== At3g08020 (PHD finger family protein), Arabidopsis thaliana [AT3G08020] ==

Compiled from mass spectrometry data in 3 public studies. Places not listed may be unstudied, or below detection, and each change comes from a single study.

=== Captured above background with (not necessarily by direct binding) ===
- anti-GFP pull-downs from nuclei-enriched extracts of leaves of transgenic Arabidopsis thaliana plants | TRB1-GFP pull-down vs EDS1-GFP background control | 2.1-fold (n=3)
- biotin-labelled streptavidin pull-downs from transgenic Arabidopsis thaliana seedlings expressing nuclear TurboID-YFP | histone H2B-TurboID pull-down vs nuclear TurboID-YFP control | 8.1-fold (n=3)
- GFP-trap pull-downs from nuclei of Arabidopsis thaliana shoot tissue | CHR4 pull-down vs YFP alone | quantified only in CHR4 bait (n=3)
- GFP-trap pull-downs from nuclei of Arabidopsis thaliana shoot tissue | AP1 pull-down vs YFP alone | quantified only in AP1 bait (n=3)